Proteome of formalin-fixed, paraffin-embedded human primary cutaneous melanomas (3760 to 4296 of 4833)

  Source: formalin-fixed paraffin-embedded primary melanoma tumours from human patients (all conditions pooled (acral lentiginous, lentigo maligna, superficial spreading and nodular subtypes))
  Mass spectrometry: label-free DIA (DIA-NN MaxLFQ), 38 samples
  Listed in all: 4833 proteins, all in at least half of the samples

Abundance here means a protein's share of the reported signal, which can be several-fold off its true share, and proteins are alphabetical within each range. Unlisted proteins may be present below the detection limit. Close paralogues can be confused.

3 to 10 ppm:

| Gene | Description |
| --- | --- |
| ABCB6 | ATP-binding cassette sub-family B member 6 |
| ABCB8 | Mitochondrial potassium channel ATP-binding subunit |
| ABCD1 | ATP-binding cassette sub-family D member 1 |
| ACBD5 | Acyl-CoA-binding domain-containing protein 5 |
| ACOX3 | Peroxisomal acyl-coenzyme A oxidase 3 |
| ACSL4 | Long-chain-fatty-acid--CoA ligase 4 |
| ACSL5 | Long-chain-fatty-acid--CoA ligase 5 |
| ADA | Adenosine deaminase |
| ADA2 | Adenosine deaminase 2 |
| ADAM15 | Disintegrin and metalloproteinase domain-containing protein 15 |
| ADAMTSL4 | ADAMTS-like protein 4 |
| ADGRE5 | Adhesion G protein-coupled receptor E5 |
| AFG2A | ATPase family gene 2 protein homolog A |
| AGO2 | Protein argonaute-2 |
| AGO3 | Protein argonaute-3 |
| AGPAT5 | 1-acyl-sn-glycerol-3-phosphate acyltransferase epsilon |
| AGPS | Alkyldihydroxyacetonephosphate synthase, peroxisomal |
| AHR | Aryl hydrocarbon receptor |
| AKAP8 | A-kinase anchor protein 8 |
| ALCAM | CD166 antigen |
| ALG2 | Alpha-1,3/1,6-mannosyltransferase ALG2 |
| ALKBH4 | Alpha-ketoglutarate-dependent dioxygenase alkB homolog 4 |
| ALOX5 | Polyunsaturated fatty acid 5-lipoxygenase |
| AMPD3 | AMP deaminase 3 |
| ANKRD44 | Serine/threonine-protein phosphatase 6 regulatory ankyrin repeat subunit B |
| ANO10 | Anoctamin-10 |
| ANO6 | Anoctamin-6 |
| AOX1 | Aldehyde oxidase |
| AP1G2 | AP-1 complex subunit gamma-like 2 |
| APBB1IP | Amyloid beta A4 precursor protein-binding family B member 1-interacting protein |
| ARFGAP3 | ADP-ribosylation factor GTPase-activating protein 3 |
| ARFGEF2 | Brefeldin A-inhibited guanine nucleotide-exchange protein 2 |
| ARHGAP30 | Rho GTPase-activating protein 30 |
| ARHGAP4 | Rho GTPase-activating protein 4 |
| ARHGEF7 | Rho guanine nucleotide exchange factor 7 |
| ARID1A | AT-rich interactive domain-containing protein 1A |
| ARMC8 | Armadillo repeat-containing protein 8 |
| ARMCX3 | Armadillo repeat-containing X-linked protein 3 |
| ARMT1 | Damage-control phosphatase ARMT1 |
| ARSB | Arylsulfatase B |
| ASCC2 | Activating signal cointegrator 1 complex subunit 2 |
| ATAD1 | Outer mitochondrial transmembrane helix translocase |
| ATG4B | Cysteine protease ATG4B |
| ATM | Serine-protein kinase ATM |
| ATP5MK | ATP synthase F(0) complex subunit k, mitochondrial |
| ATP6V1F | V-type proton ATPase subunit F |
| B4GALT1 | Beta-1,4-galactosyltransferase 1 |
| BABAM2 | BRISC and BRCA1-A complex member 2 |
| BAIAP2 | BAR/IMD domain-containing adapter protein 2 |
| BAZ1B | Tyrosine-protein kinase BAZ1B |
| BCCIP | BRCA2 and CDKN1A-interacting protein |
| BLOC1S5 | Biogenesis of lysosome-related organelles complex 1 subunit 5 |
| BORCS5 | BLOC-1-related complex subunit 5 |
| BORCS6 | BLOC-1-related complex subunit 6 |
| BTN3A3 | Butyrophilin subfamily 3 member A3 |
| BYSL | Bystin |
| C8orf33 | UPF0488 protein C8orf33 |
| CA5B | Carbonic anhydrase 5B, mitochondrial |
| CALB2 | Calretinin |
| CARS2 | Probable cysteine--tRNA ligase, mitochondrial |
| CC2D1B | Coiled-coil and C2 domain-containing protein 1B |
| CCNK | Cyclin-K |
| CCZ1B/CCZ1 | Vacuolar fusion protein CCZ1 homolog B |
| CDK2AP1 | Cyclin-dependent kinase 2-associated protein 1 |
| CDK6 | Cyclin-dependent kinase 6 |
| CEACAM1 | Cell adhesion molecule CEACAM1 |
| CEBPB | CCAAT/enhancer-binding protein beta |
| CERS2 | Ceramide synthase 2 |
| CHCHD1 | Small ribosomal subunit protein mS37 |
| CHCHD6 | MICOS complex subunit MIC25 |
| CHIT1 | Chitotriosidase-1 |
| CHPT1 | Cholinephosphotransferase 1 |
| CHST14 | Carbohydrate sulfotransferase 14 |
| CIAO3 | Cytosolic iron-sulfur assembly component 3 |
| CLASP1 | CLIP-associating protein 1 |
| CLASP2 | CLIP-associating protein 2 |
| CLPB | Mitochondrial disaggregase |
| CMPK2 | UMP-CMP kinase 2, mitochondrial |
| CNOT3 | CCR4-NOT transcription complex subunit 3 |
| COG6 | Conserved oligomeric Golgi complex subunit 6 |
| COG8 | Conserved oligomeric Golgi complex subunit 8 |
| COL5A3 | Collagen alpha-3(V) chain |
| COLEC12 | Collectin-12 |
| COMMD5 | COMM domain-containing protein 5 |
| COQ6 | Ubiquinone biosynthesis monooxygenase COQ6, mitochondrial |
| COQ9 | Ubiquinone biosynthesis protein COQ9, mitochondrial |
| CPD | Carboxypeptidase D |
| CPN1 | Carboxypeptidase N catalytic chain |
| CPSF4 | Cleavage and polyadenylation specificity factor subunit 4 |
| CRELD1 | Protein disulfide isomerase CRELD1 |
| CRNKL1 | Crooked neck-like protein 1 |
| CRTC1 | CREB-regulated transcription coactivator 1 |
| CSNK1E | Casein kinase I isoform epsilon |
| CSNK1G3/CSNK1G2 | Casein kinase I isoform gamma-3 |
| CTCF | Transcriptional repressor CTCF |
| CWF19L1 | CWF19-like protein 1 |
| CYGB | Cytoglobin |
| DAP3 | Small ribosomal subunit protein mS29 |
| DBT | Lipoamide acyltransferase component of branched-chain alpha-keto acid dehydrogenase complex, mitochondrial |
| DCAF8 | DDB1- and CUL4-associated factor 8 |
| DCUN1D1 | DCN1-like protein 1 |
| DDA1 | DET1- and DDB1-associated protein 1 |
| DDX27 | Probable ATP-dependent RNA helicase DDX27 |
| DDX41 | Probable ATP-dependent RNA helicase DDX41 |
| DDX47 | Probable ATP-dependent RNA helicase DDX47 |
| DDX50 | ATP-dependent RNA helicase DDX50 |
| DEF6 | Differentially expressed in FDCP 6 homolog |
| DENND4C | DENN domain-containing protein 4C |
| DERL2 | Derlin-2 |
| DGKA | Diacylglycerol kinase alpha |
| DGLUCY | D-glutamate cyclase, mitochondrial |
| DHFR | Dihydrofolate reductase |
| DHX16 | Pre-mRNA-splicing factor ATP-dependent RNA helicase DHX16 |
| DHX36 | ATP-dependent DNA/RNA helicase DHX36 |
| DHX38 | Pre-mRNA-splicing factor ATP-dependent RNA helicase PRP16 |
| DIAPH2 | Protein diaphanous homolog 2 |
| DIS3L2 | DIS3-like exonuclease 2 |
| DLGAP4 | Disks large-associated protein 4 |
| DMTN | Dematin |
| DNAAF5 | Dynein axonemal assembly factor 5 |
| DNMT1 | DNA (cytosine-5)-methyltransferase 1 |
| DOCK1 | Dedicator of cytokinesis protein 1 |
| DOK3 | Docking protein 3 |
| DUS3L | tRNA-dihydrouridine(47) synthase [NAD(P)(+)]-like |
| DUSP14 | Dual specificity protein phosphatase 14 |
| DYNLT3 | Dynein light chain Tctex-type 3 |
| DYSF | Dysferlin |
| EARS2 | Nondiscriminating glutamyl-tRNA synthetase EARS2, mitochondrial |
| ECHDC3 | Enoyl-CoA hydratase domain-containing protein 3, mitochondrial |
| EFL1 | Elongation factor-like GTPase 1 |
| EFNB1 | Ephrin-B1 |
| EGLN1 | Egl nine homolog 1 |
| EIF2D | Eukaryotic translation initiation factor 2D |
| ELF1 | ETS-related transcription factor Elf-1 |
| ELMO2 | Engulfment and cell motility protein 2 |
| ELOVL1 | Very long chain fatty acid elongase 1 |
| ELP1 | Elongator complex protein 1 |
| ELP2 | Elongator complex protein 2 |
| EMC3 | ER membrane protein complex subunit 3 |
| ENG | Endoglin |
| ENGASE | Cytosolic endo-beta-N-acetylglucosaminidase |
| EP300 | Histone acetyltransferase p300 |
| EPB41L1 | Band 4.1-like protein 1 |
| EPN1 | Epsin-1 |
| ERBIN | Erbin |
| ERGIC2 | Endoplasmic reticulum-Golgi intermediate compartment protein 2 |
| ESRP2 | Epithelial splicing regulatory protein 2 |
| EXOC2 | Exocyst complex component 2 |
| EXOC6B | Exocyst complex component 6B |
| EXOC7 | Exocyst complex component 7 |
| EXOSC1 | Exosome complex component CSL4 |
| EXOSC10 | Exosome complex component 10 |
| EXOSC8 | Exosome complex component RRP43 |
| F10 | Coagulation factor X |
| FAM114A2 | Protein FAM114A2 |
| FAM120C | Constitutive coactivator of PPAR-gamma-like protein 2 |
| FAM50A | Protein FAM50A |
| FAM83H | Protein FAM83H |
| FAM98C | Protein FAM98C |
| FARP1 | FERM, ARHGEF and pleckstrin domain-containing protein 1 |
| FBXL8 | F-box/LRR-repeat protein 8 |
| FCGR2C | Low affinity immunoglobulin gamma Fc region receptor II-c |
| FECH | Ferrochelatase, mitochondrial |
| FHIT | Bis(5'-adenosyl)-triphosphatase |
| FKBP15 | FK506-binding protein 15 |
| FMR1 | Fragile X messenger ribonucleoprotein 1 |
| FRMD8 | FERM domain-containing protein 8 |
| FRYL | Protein furry homolog-like |
| FTSJ3 | pre-rRNA 2'-O-ribose RNA methyltransferase FTSJ3 |
| FYCO1 | FYVE and coiled-coil domain-containing protein 1 |
| GABPA | GA-binding protein alpha chain |
| GALC | Galactocerebrosidase |
| GALNS | N-acetylgalactosamine-6-sulfatase |
| GATM | Glycine amidinotransferase, mitochondrial |
| GCHFR | GTP cyclohydrolase 1 feedback regulatory protein |
| GDE1 | Glycerophosphodiester phosphodiesterase 1 |
| GDPGP1 | GDP-D-glucose phosphorylase 1 |
| GFER | FAD-linked sulfhydryl oxidase ALR |
| GJA1 | Gap junction alpha-1 protein |
| GK2 | Glycerol kinase 2 |
| GMIP | GEM-interacting protein |
| GNPDA2 | Glucosamine-6-phosphate deaminase 2 |
| GOLGB1 | Golgin subfamily B member 1 |
| GPLD1 | Phosphatidylinositol-glycan-specific phospholipase D |
| GSTM4 | Glutathione S-transferase Mu 4 |
| GTF2B | Transcription initiation factor IIB |
| GTF3C1 | General transcription factor 3C polypeptide 1 |
| GTF3C2 | General transcription factor 3C polypeptide 2 |
| GTF3C3 | General transcription factor 3C polypeptide 3 |
| GTF3C4 | General transcription factor 3C polypeptide 4 |
| GTF3C5 | General transcription factor 3C polypeptide 5 |
| GTPBP4 | GTP-binding protein 4 |
| GZMK | Granzyme K |
| HAPLN3 | Hyaluronan and proteoglycan link protein 3 |
| HAX1 | HCLS1-associated protein X-1 |
| HDAC6 | Protein deacetylase HDAC6 |
| HERC4 | Probable E3 ubiquitin-protein ligase HERC4 |
| HIP1R | Huntingtin-interacting protein 1-related protein |
| HLA-F | HLA class I histocompatibility antigen, alpha chain F |
| HMBS | Porphobilinogen deaminase |
| HNRNPLL | Heterogeneous nuclear ribonucleoprotein L-like |
| HSDL1 | Inactive hydroxysteroid dehydrogenase-like protein 1 |
| HSF1 | Heat shock factor protein 1 |
| HSPB2 | Heat shock protein beta-2 |
| IGHV1-18 | Immunoglobulin heavy variable 1-18 |
| IGLL1 | Immunoglobulin lambda-like polypeptide 1 |
| IGLV2-18 | Immunoglobulin lambda variable 2-18 |
| IGSF3 | Immunoglobulin superfamily member 3 |
| IKBKB | Inhibitor of nuclear factor kappa-B kinase subunit beta |
| IMP3 | U3 small nucleolar ribonucleoprotein protein IMP3 |
| IMP4 | U3 small nucleolar ribonucleoprotein protein IMP4 |
| INPP5D | Phosphatidylinositol 3,4,5-trisphosphate 5-phosphatase 1 |
| INPPL1 | Phosphatidylinositol 3,4,5-trisphosphate 5-phosphatase 2 |
| INTS1 | Integrator complex subunit 1 |
| INTS13 | Integrator complex subunit 13 |
| INTS3 | Integrator complex subunit 3 |
| IPO8 | Importin-8 |
| IRAK4 | Interleukin-1 receptor-associated kinase 4 |
| ISCA2 | Iron-sulfur cluster assembly 2 homolog, mitochondrial |
| ITGB3 | Integrin beta-3 |
| ITSN1 | Intersectin-1 |
| IWS1 | Protein IWS1 homolog |
| KBTBD11 | Kelch repeat and BTB domain-containing protein 11 |
| KDM2A | Lysine-specific demethylase 2A |
| KDM3B | Lysine-specific demethylase 3B |
| KIAA0930 | Uncharacterized protein KIAA0930 |
| KIAA2013 | Uncharacterized protein KIAA2013 |
| KIF1C | Kinesin-like protein KIF1C |
| KLK8 | Kallikrein-8 |
| KRTDAP | Keratinocyte differentiation-associated protein |
| LARS2 | Leucine--tRNA ligase, mitochondrial |
| LCLAT1 | Lysocardiolipin acyltransferase 1 |
| LCN1 | Lipocalin-1 |
| LDAH | Lipid droplet-associated hydrolase |
| LDHAL6B | L-lactate dehydrogenase A-like 6B |
| LILRB5 | Leukocyte immunoglobulin-like receptor subfamily B member 5 |
| LLGL1 | Lethal(2) giant larvae protein homolog 1 |
| LMOD1 | Leiomodin-1 |
| LOXL1 | Lysyl oxidase homolog 1 |
| LPCAT1 | Lysophosphatidylcholine acyltransferase 1 |
| LPXN | Leupaxin |
| LRRC40 | Leucine-rich repeat-containing protein 40 |
| LRRC57 | Leucine-rich repeat-containing protein 57 |
| LSG1 | Large subunit GTPase 1 homolog |
| LUC7L | Putative RNA-binding protein Luc7-like 1 |
| LUZP1 | Leucine zipper protein 1 |
| LYRM7 | Complex III assembly factor LYRM7 |
| LYSMD2 | LysM and putative peptidoglycan-binding domain-containing protein 2 |
| MAN2C1 | Alpha-mannosidase 2C1 |
| MAP1A | Microtubule-associated protein 1A |
| MAP2K3 | Dual specificity mitogen-activated protein kinase kinase 3 |
| MAP7 | Ensconsin |
| MAPKAPK2 | MAP kinase-activated protein kinase 2 |
| MAPRE2 | Microtubule-associated protein RP/EB family member 2 |
| MAPT | Microtubule-associated protein tau |
| MATN2 | Matrilin-2 |
| MCMBP | Mini-chromosome maintenance complex-binding protein |
| MDC1 | Mediator of DNA damage checkpoint protein 1 |
| MDK | Midkine |
| MEAF6 | Chromatin modification-related protein MEAF6 |
| MGMT | Methylated-DNA--protein-cysteine methyltransferase |
| MIA3 | Transport and Golgi organization protein 1 homolog |
| MIOS | GATOR2 complex protein MIOS |
| MIPEP | Mitochondrial intermediate peptidase |
| MME | Neprilysin |
| MMP8 | Neutrophil collagenase |
| MOB4 | MOB-like protein phocein |
| MOCS3 | Adenylyltransferase and sulfurtransferase MOCS3 |
| MON2 | Protein MON2 homolog |
| MROH1 | Maestro heat-like repeat-containing protein family member 1 |
| MRPL3 | Large ribosomal subunit protein uL3m |
| MRPL33 | Large ribosomal subunit protein bL33m |
| MRPL40 | Large ribosomal subunit protein mL40 |
| MRPL44 | Large ribosomal subunit protein mL44 |
| MRPS10 | Small ribosomal subunit protein uS10m |
| MRPS15 | Small ribosomal subunit protein uS15m |
| MRPS25 | Small ribosomal subunit protein mS25 |
| MRPS27 | Small ribosomal subunit protein mS27 |
| MRPS9 | Small ribosomal subunit protein uS9m |
| MSH6 | DNA mismatch repair protein Msh6 |
| MST1 | Hepatocyte growth factor-like protein |
| MT-ND4 | NADH-ubiquinone oxidoreductase chain 4 |
| MTA1 | Metastasis-associated protein MTA1 |
| MTFR1L | Mitochondrial fission regulator 1-like |
| MTHFD1L | Monofunctional C1-tetrahydrofolate synthase, mitochondrial |
| MTMR9 | Myotubularin-related protein 9 |
| MTOR | Serine/threonine-protein kinase mTOR |
| MXRA5 | Matrix-remodeling-associated protein 5 |
| MYO6 | Unconventional myosin-VI |
| MZT2B | Mitotic-spindle organizing protein 2B |
| NAAA | N-acylethanolamine-hydrolyzing acid amidase |
| NBAS | NBAS subunit of NRZ tethering complex |
| NBN | Nibrin |
| NDE1 | Nuclear distribution protein nudE homolog 1 |
| NDUFAF4 | NADH dehydrogenase [ubiquinone] 1 alpha subcomplex assembly factor 4 |
| NDUFAF8 | NADH dehydrogenase [ubiquinone] 1 alpha subcomplex assembly factor 8 |
| NECAP1 | Adaptin ear-binding coat-associated protein 1 |
| NELFCD | Negative elongation factor C/D |
| NELFE | Negative elongation factor E |
| NEU2 | Sialidase-2 |
| NFIC | Nuclear factor 1 C-type |
| NFU1 | NFU1 iron-sulfur cluster scaffold homolog, mitochondrial |
| NGLY1 | Peptide-N(4)-(N-acetyl-beta-glucosaminyl)asparagine amidase |
| NISCH | Nischarin |
| NLE1 | Notchless protein homolog 1 |
| NOB1 | RNA-binding protein NOB1 |
| NOL3 | Nucleolar protein 3 |
| NOL9 | Polynucleotide 5'-hydroxyl-kinase NOL9 |
| NOP16 | Nucleolar protein 16 |
| NOP9 | Nucleolar protein 9 |
| NT5DC1 | 5'-nucleotidase domain-containing protein 1 |
| NUBP1 | Cytosolic Fe-S cluster assembly factor NUBP1 |
| NUBPL | Iron-sulfur cluster transfer protein NUBPL |
| NUCB2 | Nucleobindin-2 |
| NUDCD3 | NudC domain-containing protein 3 |
| NUDT1 | Oxidized purine nucleoside triphosphate hydrolase |
| NUDT16L1 | Tudor-interacting repair regulator protein |
| NUMB | Protein numb homolog |
| NUMBL | Numb-like protein |
| NUP62 | Nuclear pore glycoprotein p62 |
| NUP85 | Nuclear pore complex protein Nup85 |
| OAS2 | 2'-5'-oligoadenylate synthase 2 |
| ODR4 | Protein odr-4 homolog |
| OGT | UDP-N-acetylglucosamine--peptide N-acetylglucosaminyltransferase 110 kDa subunit |
| OS9 | Protein OS-9 |
| OSBPL1A | Oxysterol-binding protein-related protein 1 |
| OXR1 | Oxidation resistance protein 1 |
| P2RX4 | P2X purinoceptor 4 |
| PACSIN3 | Protein kinase C and casein kinase substrate in neurons protein 3 |
| PAK4 | Serine/threonine-protein kinase PAK 4 |
| PARP4 | Protein mono-ADP-ribosyltransferase PARP4 |
| PARP9 | Protein mono-ADP-ribosyltransferase PARP9 |
| PCDH1 | Protocadherin-1 |
| PDHX | Pyruvate dehydrogenase protein X component, mitochondrial |
| PGM2L1 | Glucose 1,6-bisphosphate synthase |
| PHAX | Phosphorylated adapter RNA export protein |
| PHF14 | PHD finger protein 14 |
| PHYKPL | 5-phosphohydroxy-L-lysine phospho-lyase |
| PIGK | GPI-anchor transamidase |
| PIK3C3 | Phosphatidylinositol 3-kinase catalytic subunit type 3 |
| PIK3R4 | Phosphoinositide 3-kinase regulatory subunit 4 |
| PKN1 | Serine/threonine-protein kinase N1 |
| PLA2G4A | Cytosolic phospholipase A2 |
| PLCG1 | 1-phosphatidylinositol 4,5-bisphosphate phosphodiesterase gamma-1 |
| PLEKHF1 | Pleckstrin homology domain-containing family F member 1 |
| PNO1 | RNA-binding protein PNO1 |
| POGZ | Pogo transposable element with ZNF domain |
| POLD2 | DNA polymerase delta subunit 2 |
| POLR2G | DNA-directed RNA polymerase II subunit RPB7 |
| POLR2I | DNA-directed RNA polymerase II subunit RPB9 |
| POP1 | Ribonucleases P/MRP protein subunit POP1 |
| PPFIA1 | Liprin-alpha-1 |
| PPIC | Peptidyl-prolyl cis-trans isomerase C |
| PPIL2 | RING-type E3 ubiquitin-protein ligase PPIL2 |
| PPOX | Protoporphyrinogen oxidase |
| PPP1R12C | Protein phosphatase 1 regulatory subunit 12C |
| PPP1R14C | Protein phosphatase 1 regulatory subunit 14C |
| PPP2R5A | Serine/threonine-protein phosphatase 2A 56 kDa regulatory subunit alpha isoform |
| PPP2R5E | Serine/threonine-protein phosphatase 2A 56 kDa regulatory subunit epsilon isoform |
| PPP6R2 | Serine/threonine-protein phosphatase 6 regulatory subunit 2 |
| PREX1 | Phosphatidylinositol 3,4,5-trisphosphate-dependent Rac exchanger 1 protein |
| PRG4 | Proteoglycan 4 |
| PRKCB | Protein kinase C beta type |
| PSME4 | Proteasome activator complex subunit 4 |
| PTCD3 | Small ribosomal subunit protein mS39 |
| PTDSS2 | Phosphatidylserine synthase 2 |
| PTGR2 | Prostaglandin reductase 2 |
| PTP4A1 | Protein tyrosine phosphatase type IVA 1 |
| PTPN12 | Tyrosine-protein phosphatase non-receptor type 12 |
| PTPRA | Receptor-type tyrosine-protein phosphatase alpha |
| PTPRE | Receptor-type tyrosine-protein phosphatase epsilon |
| PTPRJ | Receptor-type tyrosine-protein phosphatase eta |
| PTRH1 | Peptidyl-tRNA hydrolase |
| PTRHD1 | Putative peptidyl-tRNA hydrolase PTRHD1 |
| PWP1 | Periodic tryptophan protein 1 homolog |
| PXMP4 | Peroxisomal membrane protein 4 |
| PXN | Paxillin |
| RAB11FIP1 | Rab11 family-interacting protein 1 |
| RAB23 | Ras-related protein Rab-23 |
| RAB29 | Ras-related protein Rab-7L1 |
| RAB3GAP1 | Rab3 GTPase-activating protein catalytic subunit |
| RAB43 | Ras-related protein Rab-43 |
| RABAC1 | Prenylated Rab acceptor protein 1 |
| RABEP2 | Rab GTPase-binding effector protein 2 |
| RABGGTB | Geranylgeranyl transferase type-2 subunit beta |
| RAMAC | RNA guanine-N7 methyltransferase activating subunit |
| RANBP6 | Ran-binding protein 6 |
| RASSF2 | Ras association domain-containing protein 2 |
| RBBP5 | Retinoblastoma-binding protein 5 |
| RBM5 | RNA-binding protein 5 |
| RBM7 | RNA-binding protein 7 |
| RCSD1 | CapZ-interacting protein |
| RECK | Reversion-inducing cysteine-rich protein with Kazal motifs |
| RETREG2 | Reticulophagy regulator 2 |
| RFC5 | Replication factor C subunit 5 |
| RFTN1 | Raftlin |
| RIGI | Antiviral innate immune response receptor RIG-I |
| RIOX1 | Ribosomal oxygenase 1 |
| RIPK1 | Receptor-interacting serine/threonine-protein kinase 1 |
| RNASEH2A | Ribonuclease H2 subunit A |
| RNF170 | E3 ubiquitin-protein ligase RNF170 |
| RNF2 | E3 ubiquitin-protein ligase RING2 |
| RNF214 | RING finger protein 214 |
| RPL26L1 | Ribosomal protein uL24-like |
| RPP25 | Ribonuclease P protein subunit p25 |
| RPP25L | Ribonuclease P protein subunit p25-like protein |
| RPRD1A | Regulation of nuclear pre-mRNA domain-containing protein 1A |
| RPTOR | Regulatory-associated protein of mTOR |
| RRP1 | Ribosomal RNA processing protein 1 homolog A |
| RRP12 | RRP12-like protein |
| RTN1 | Reticulon-1 |
| RXRA | Retinoic acid receptor RXR-alpha |
| SAP30BP | SAP30-binding protein |
| SBNO1 | Protein strawberry notch homolog 1 |
| SCAF8 | SR-related and CTD-associated factor 8 |
| SCAMP1 | Secretory carrier-associated membrane protein 1 |
| SCGB1D2 | Secretoglobin family 1D member 2 |
| SCLY | Selenocysteine lyase |
| SCYL1 | N-terminal kinase-like protein |
| SDF4 | 45 kDa calcium-binding protein |
| SDR16C5 | Epidermal retinol dehydrogenase 2 |
| SERPINB13 | Serpin B13 |
| SETD3 | Actin-histidine N-methyltransferase |
| SETMAR | Histone-lysine N-methyltransferase SETMAR |
| SGCE | Epsilon-sarcoglycan |
| SHC1 | SHC-transforming protein 1 |
| SHOC2 | Leucine-rich repeat protein SHOC-2 |
| SIPA1 | Signal-induced proliferation-associated protein 1 |
| SIRT2 | NAD-dependent protein deacetylase sirtuin-2 |
| SIRT5 | NAD-dependent protein deacylase sirtuin-5, mitochondrial |
| SLC12A9 | Solute carrier family 12 member 9 |
| SLC25A10 | Mitochondrial dicarboxylate carrier |
| SLC4A1AP | Kanadaptin |
| SLC67A1 | Solute carrier family 67 member A1 |
| SMCHD1 | Structural maintenance of chromosomes flexible hinge domain-containing protein 1 |
| SMPD1 | Sphingomyelin phosphodiesterase |
| SMTN | Smoothelin |
| SPAG7 | Sperm-associated antigen 7 |
| SPG21 | Maspardin |
| SPIN1 | Spindlin-1 |
| SPRYD7 | SPRY domain-containing protein 7 |
| SRA1 | Steroid receptor RNA activator 1 |
| SRGAP2 | SLIT-ROBO Rho GTPase-activating protein 2 |
| SRPK2 | SRSF protein kinase 2 |
| SRXN1 | Sulfiredoxin-1 |
| SSU72 | RNA polymerase II subunit A C-terminal domain phosphatase SSU72 |
| STAM2 | Signal transducing adapter molecule 2 |
| STK26 | Serine/threonine-protein kinase 26 |
| STK38L | Serine/threonine-protein kinase 38-like |
| STX10 | Syntaxin-10 |
| STX16 | Syntaxin-16 |
| STX6 | Syntaxin-6 |
| SVIL | Supervillin |
| SVIP | Small VCP/p97-interacting protein |
| SYK | Tyrosine-protein kinase SYK |
| SYMPK | Symplekin |
| SYNE3 | Nesprin-3 |
| SYNPO2 | Synaptopodin-2 |
| TACC1 | Transforming acidic coiled-coil-containing protein 1 |
| TACO1 | Translational activator of cytochrome c oxidase 1 |
| TANGO2 | Transport and Golgi organization protein 2 homolog |
| TBC1D10B | TBC1 domain family member 10B |
| TBC1D10C | Carabin |
| TBCE | Tubulin-specific chaperone E |
| TCAF2 | TRPM8 channel-associated factor 2 |
| TCEAL4 | Transcription elongation factor A protein-like 4 |
| TEX10 | Testis-expressed protein 10 |
| TFAP2A | Transcription factor AP-2-alpha |
| TFCP2 | Alpha-globin transcription factor CP2 |
| TGM5 | Protein-glutamine gamma-glutamyltransferase 5 |
| TGOLN2 | Trans-Golgi network integral membrane protein 2 |
| THBS3 | Thrombospondin-3 |
| THOC1 | THO complex subunit 1 |
| TJP2 | Tight junction protein 2 |
| TLE3 | Transducin-like enhancer protein 3 |
| TMEM106B | Transmembrane protein 106B |
| TMEM126A | Transmembrane protein 126A |
| TMEM160 | Transmembrane protein 160 |
| TMEM192 | Transmembrane protein 192 |
| TMEM65 | Transmembrane protein 65 |
| TMTC3 | Protein O-mannosyl-transferase TMTC3 |
| TNMD | Tenomodulin |
| TNPO2 | Transportin-2 |
| TNS2 | Tensin-2 |
| TOMM5 | Mitochondrial import receptor subunit TOM5 homolog |
| TP63 | Tumor protein 63 |
| TPPP | Tubulin polymerization-promoting protein |
| TRAPPC2L | Trafficking protein particle complex subunit 2-like protein |
| TREX1 | Three-prime repair exonuclease 1 |
| TRIM2 | Tripartite motif-containing protein 2 |
| TRIM21 | E3 ubiquitin-protein ligase TRIM21 |
| TRIM56 | E3 ubiquitin-protein ligase TRIM56 |
| TRIM65 | E3 ubiquitin-protein ligase TRIM65 |
| TRIP12 | E3 ubiquitin-protein ligase TRIP12 |
| TRMT1 | tRNA (guanine(26)-N(2))-dimethyltransferase |
| TRMT2A | tRNA (uracil-5-)-methyltransferase homolog A |
| TRMT5 | tRNA (guanine(37)-N(1))-methyltransferase |
| TRMT6 | tRNA (adenine(58)-N(1))-methyltransferase non-catalytic subunit TRM6 |
| TRMT61A | tRNA (adenine(58)-N(1))-methyltransferase catalytic subunit TRMT61A |
| TSR1 | Pre-rRNA-processing protein TSR1 homolog |
| TTI2 | TELO2-interacting protein 2 |
| TXNDC9 | Thioredoxin domain-containing protein 9 |
| TXNRD2 | Thioredoxin reductase 2, mitochondrial |
| TYROBP | TYRO protein tyrosine kinase-binding protein |
| UBE2A | Ubiquitin-conjugating enzyme E2 A |
| UBE3C | Ubiquitin-protein ligase E3C |
| UBE4A | Ubiquitin conjugation factor E4 A |
| UBR5 | E3 ubiquitin-protein ligase UBR5 |
| UCK2 | Uridine-cytidine kinase 2 |
| UFSP2 | Ufm1-specific protease 2 |
| USP24 | Ubiquitin carboxyl-terminal hydrolase 24 |
| VCPIP1 | Deubiquitinating protein VCPIP1 |
| VPS33B | Vacuolar protein sorting-associated protein 33B |
| VTI1A | Vesicle transport through interaction with t-SNAREs homolog 1A |
| WASHC2A | WASH complex subunit 2A |
| WASHC4 | WASH complex subunit 4 |
| WDFY4 | WD repeat- and FYVE domain-containing protein 4 |
| WDR11 | WD repeat-containing protein 11 |
| WDR33 | pre-mRNA 3' end processing protein WDR33 |
| WDR44 | WD repeat-containing protein 44 |
| WDR55 | WD repeat-containing protein 55 |
| WIPF2 | WAS/WASL-interacting protein family member 2 |
| XPC | DNA repair protein complementing XP-C cells |
| XPNPEP2 | Xaa-Pro aminopeptidase 2 |
| XPO5 | Exportin-5 |
| XRN1 | 5'-3' exoribonuclease 1 |
| XYLB | Xylulose kinase |
| YIPF3 | Protein YIPF3 |
| YPEL5 | Protein yippee-like 5 |
| YTHDC2 | 3'-5' RNA helicase YTHDC2 |
| YY1 | Transcriptional repressor protein YY1 |
| ZC3H18 | Zinc finger CCCH domain-containing protein 18 |
| ZC3HC1 | Zinc finger C3HC-type protein 1 |
| ZMIZ1 | Zinc finger MIZ domain-containing protein 1 |
| ZNF428 | Zinc finger protein 428 |
| ZNF622 | Cytoplasmic 60S subunit biogenesis factor ZNF622 |
| ZW10 | Centromere/kinetochore protein zw10 homolog |